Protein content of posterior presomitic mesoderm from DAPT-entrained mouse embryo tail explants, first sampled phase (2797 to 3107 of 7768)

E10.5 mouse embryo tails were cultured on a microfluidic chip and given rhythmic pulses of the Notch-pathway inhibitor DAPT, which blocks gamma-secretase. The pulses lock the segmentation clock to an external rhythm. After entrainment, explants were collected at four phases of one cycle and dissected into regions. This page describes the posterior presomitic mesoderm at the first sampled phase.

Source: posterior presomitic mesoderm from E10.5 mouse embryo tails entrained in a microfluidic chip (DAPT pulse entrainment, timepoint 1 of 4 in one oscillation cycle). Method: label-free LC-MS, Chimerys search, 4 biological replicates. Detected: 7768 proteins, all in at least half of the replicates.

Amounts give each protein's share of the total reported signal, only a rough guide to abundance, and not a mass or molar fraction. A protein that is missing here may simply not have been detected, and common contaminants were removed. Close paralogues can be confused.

2797. Zfp871; 31 ppm
2798. Dctn4; 31 ppm
2799. Parp12; 31 ppm
2800. Anapc4; 31 ppm
2801. Pou2f1; 31 ppm
2802. Slc15a4; 31 ppm
2803. Maea; 31 ppm
2804. Psme4; 31 ppm
2805. Sfswap; 31 ppm
2806. Cltb; 31 ppm
2807. Nol8; 31 ppm
2808. Igfbp5; 31 ppm
2809. Kif1b; 31 ppm
2810. Rbm45; 31 ppm
2811. Naa40; 31 ppm
2812. Rai1; 31 ppm
2813. Spc24; 31 ppm
2814. Bckdhb; 31 ppm
2815. Csnk1e; 31 ppm
2816. Tmx3; 31 ppm
2817. Prmt7; 31 ppm
2818. Ldb1; 31 ppm
2819. Mrpl9; 31 ppm
2820. Actr10; 31 ppm
2821. Tkfc; 30 ppm
2822. Znf423; 30 ppm
2823. Alkbh5; 30 ppm
2824. Nsmce2; 30 ppm
2825. Zmiz1; 30 ppm
2826. Gale; 30 ppm
2827. Dhx16; 30 ppm
2828. S100a6; 30 ppm
2829. Rbm7; 30 ppm
2830. Supt4h1a; 30 ppm
2831. Zfc3h1; 30 ppm
2832. Dgcr8; 30 ppm
2833. Gak; 30 ppm
2834. Itga6; 30 ppm
2835. Mga; 30 ppm
2836. Col4a2; 30 ppm
2837. Ddx10; 30 ppm
2838. Pelo; 30 ppm
2839. Cdebp; 30 ppm
2840. Ttc1; 30 ppm
2841. Ndufaf7; 30 ppm
2842. Pacs1; 30 ppm
2843. Dhx35; 30 ppm
2844. LOC72520; 30 ppm
2845. Polr1e; 30 ppm
2846. Plod2; 30 ppm
2847. Cdx2; 30 ppm
2848. Cd63; 30 ppm
2849. Atm; 30 ppm
2850. Chmp1b; 30 ppm
2851. Pik3c2a; 30 ppm
2852. Kmt2d; 30 ppm
2853. Fntb; 30 ppm
2854. Tarbp2; 30 ppm
2855. Zfp532; 30 ppm
2856. Plbd2; 30 ppm
2857. Kin; 30 ppm
2858. Asah1; 30 ppm
2859. Lancl2; 30 ppm
2860. Rsbn1; 30 ppm
2861. Ntmt1; 30 ppm
2862. Arvcf; 30 ppm
2863. Wdr37; 30 ppm
2864. Cdk17; 30 ppm
2865. Haus6; 30 ppm
2866. Psmd10; 30 ppm
2867. Pphln1; 30 ppm
2868. Wdr26; 30 ppm
2869. Ufd1; 30 ppm
2870. Ppm1a; 30 ppm
2871. Dab2ip; 30 ppm
2872. Exog; 30 ppm
2873. Prmt3; 30 ppm
2874. Oard1; 30 ppm
2875. Taok1; 30 ppm
2876. Sall2; 30 ppm
2877. Trip6; 30 ppm
2878. Rhpn2; 29 ppm
2879. Myo1e; 29 ppm
2880. Rabep2; 29 ppm
2881. Dad1; 29 ppm
2882. Rnaseh2c; 29 ppm
2883. Pkp2; 29 ppm
2884. Parn; 29 ppm
2885. Hemk2; 29 ppm
2886. Ca3; 29 ppm
2887. Abcd3; 29 ppm
2888. Trmt11; 29 ppm
2889. Ints5; 29 ppm
2890. Mms19; 29 ppm
2891. Phf2; 29 ppm
2892. Cdca8; 29 ppm
2893. Efhd2; 29 ppm
2894. Ahdc1; 29 ppm
2895. Strn4; 29 ppm
2896. Uhrf2; 29 ppm
2897. Mob4; 29 ppm
2898. Map4k5; 29 ppm
2899. Nle1; 29 ppm
2900. Tle4; 29 ppm
2901. Phactr4; 29 ppm
2902. Hdac3; 29 ppm
2903. Mrtfb; 29 ppm
2904. Rabep1; 29 ppm
2905. Itga3; 29 ppm
2906. Rab34; 29 ppm
2907. Smg6; 29 ppm
2908. Lsm12; 29 ppm
2909. Cdc26; 29 ppm
2910. Ppt1; 29 ppm
2911. Ube3c; 29 ppm
2912. Rev1; 29 ppm
2913. Gins4; 29 ppm
2914. Niban2; 29 ppm
2915. Gins3; 29 ppm
2916. Aldh5a1; 29 ppm
2917. Qtrt1; 29 ppm
2918. Ints10; 29 ppm
2919. Golga5; 29 ppm
2920. Stxbp1; 29 ppm
2921. Gpd1l; 29 ppm
2922. Etl4; 29 ppm
2923. Rpp40; 29 ppm
2924. Pus1; 29 ppm
2925. Ccdc50; 29 ppm
2926. Hspbap1; 29 ppm
2927. Mrps26; 29 ppm
2928. Numb; 29 ppm
2929. Zfp428; 29 ppm
2930. Cog5; 29 ppm
2931. Gtf2f1; 29 ppm
2932. Tatdn1; 28 ppm
2933. Ppm1f; 28 ppm
2934. Brd7; 28 ppm
2935. Nck1; 28 ppm
2936. Tsg101; 28 ppm
2937. Pdcd10; 28 ppm
2938. Nup210; 28 ppm
2939. Map2k7; 28 ppm
2940. LRWD1; 28 ppm
2941. Ice1; 28 ppm
2942. Ptpn6; 28 ppm
2943. Cnot2; 28 ppm
2944. Myl12b; 28 ppm
2945. Anks1; 28 ppm
2946. Tdp1; 28 ppm
2947. Tamm41; 28 ppm
2948. Ptprk; 28 ppm
2949. Hddc2; 28 ppm
2950. Ndufv3; 28 ppm
2951. Osbpl11; 28 ppm
2952. Isy1; 28 ppm
2953. Epcam; 28 ppm
2954. Nudt2; 28 ppm
2955. Actr1b; 28 ppm
2956. Ccnt1; 28 ppm
2957. Fbxo30; 28 ppm
2958. Acox1; 28 ppm
2959. Racgap1; 28 ppm
2960. Med17; 28 ppm
2961. Rdh11; 28 ppm
2962. Ankrd28; 28 ppm
2963. Clpb; 28 ppm
2964. Keap1; 28 ppm
2965. Neu1; 28 ppm
2966. Chp1; 28 ppm
2967. Mau2; 28 ppm
2968. Atp6v0a1; 28 ppm
2969. Spryd4; 28 ppm
2970. Taf9; 27 ppm
2971. Bag2; 27 ppm
2972. Ube2r2; 27 ppm
2973. Mrps34; 27 ppm
2974. Sars2; 27 ppm
2975. Cpm; 27 ppm
2976. Dctpp1; 27 ppm
2977. Pdcd2; 27 ppm
2978. Pcyox1l; 27 ppm
2979. Tagln; 27 ppm
2980. Gins1; 27 ppm
2981. Slc25a12; 27 ppm
2982. Wac; 27 ppm
2983. Dpp9; 27 ppm
2984. Slc25a22; 27 ppm
2985. Mfn1; 27 ppm
2986. Chd3; 27 ppm
2987. Sp8; 27 ppm
2988. Tut1; 27 ppm
2989. Amot; 27 ppm
2990. Pals1; 27 ppm
2991. Yes1; 27 ppm
2992. Baiap2l1; 27 ppm
2993. Ripk2; 27 ppm
2994. Rb1cc1; 27 ppm
2995. Msh3; 27 ppm
2996. Ythdf2; 27 ppm
2997. Skic3; 27 ppm
2998. Dimt1; 27 ppm
2999. Nmt2; 27 ppm
3000. Max; 27 ppm
3001. Kat6a; 27 ppm
3002. Wdr45b; 27 ppm
3003. Sh3glb2; 27 ppm
3004. Wdr76; 27 ppm
3005. Pwwp3a; 27 ppm
3006. Phldb1; 27 ppm
3007. Slc25a24; 27 ppm
3008. Ppp1r18; 27 ppm
3009. Ndufs4; 26 ppm
3010. Polr2g; 26 ppm
3011. Prps2; 26 ppm
3012. Aldh6a1; 26 ppm
3013. Cmss1; 26 ppm
3014. Dcun1d5; 26 ppm
3015. Pdxp; 26 ppm
3016. Imp3; 26 ppm
3017. Insr; 26 ppm
3018. Asf1b; 26 ppm
3019. Kctd12; 26 ppm
3020. Cdca7; 26 ppm
3021. Znf598; 26 ppm
3022. Vps45; 26 ppm
3023. Prkaa1; 26 ppm
3024. Trim9; 26 ppm
3025. Vezf1; 26 ppm
3026. Rcor1; 26 ppm
3027. Kifbp; 26 ppm
3028. Med6; 26 ppm
3029. Gm5814; 26 ppm
3030. Stxbp2; 26 ppm
3031. Scyl2; 26 ppm
3032. Pias4; 26 ppm
3033. Baz2a; 26 ppm
3034. Fiz1; 26 ppm
3035. Abcb7; 26 ppm
3036. Mrpl21; 26 ppm
3037. Txlng; 26 ppm
3038. Arl2; 26 ppm
3039. Zkscan3; 26 ppm
3040. Pfn2; 26 ppm
3041. Armc8; 26 ppm
3042. Tpp1; 26 ppm
3043. Gspt2; 26 ppm
3044. Tox4; 26 ppm
3045. Dusp9; 26 ppm
3046. Ubr7; 26 ppm
3047. Cenpe; 26 ppm
3048. Rfx1; 26 ppm
3049. Psmf1; 26 ppm
3050. Ccdc12; 26 ppm
3051. Chlsn; 26 ppm
3052. Amph; 26 ppm
3053. Zfand6; 26 ppm
3054. Nrf1; 26 ppm
3055. Cnot10; 26 ppm
3056. Orc1; 26 ppm
3057. Atad2b; 26 ppm
3058. Polr3b; 26 ppm
3059. Tmtc3; 26 ppm
3060. Impact; 26 ppm
3061. Zfp334; 25 ppm
3062. Ubr2; 25 ppm
3063. Aatf; 25 ppm
3064. Appl1; 25 ppm
3065. Vac14; 25 ppm
3066. Tpd52; 25 ppm
3067. Aurkb; 25 ppm
3068. Hmgn1; 25 ppm
3069. Rtn3; 25 ppm
3070. Sra1; 25 ppm
3071. Kti12; 25 ppm
3072. Trmt6; 25 ppm
3073. Gnl3l; 25 ppm
3074. Polr3c; 25 ppm
3075. Mrps28; 25 ppm
3076. Tfcp2; 25 ppm
3077. Tbrg4; 25 ppm
3078. Mrps18b; 25 ppm
3079. Prex1; 25 ppm
3080. Fdx1; 25 ppm
3081. Pde5a; 25 ppm
3082. Ndufv2; 25 ppm
3083. Rab1b; 25 ppm
3084. Ubqln1; 25 ppm
3085. Ahsa2; 25 ppm
3086. Lage3; 25 ppm
3087. Mcat; 25 ppm
3088. Galnt1; 25 ppm
3089. Araf; 25 ppm
3090. Myo9b; 25 ppm
3091. Txnl4a; 25 ppm
3092. Mrpl28; 25 ppm
3093. Phf23; 25 ppm
3094. Ccnh; 25 ppm
3095. Copz1; 25 ppm
3096. Mcm3ap; 25 ppm
3097. Arl1; 25 ppm
3098. Rpp30; 25 ppm
3099. Mpdz; 25 ppm
3100. Polb; 25 ppm
3101. Pcyt1a; 25 ppm
3102. Mtmr7; 25 ppm
3103. Ptpn9; 25 ppm
3104. Ddx51; 25 ppm
3105. Exosc3; 25 ppm
3106. Wnt3a; 25 ppm
3107. Msra; 25 ppm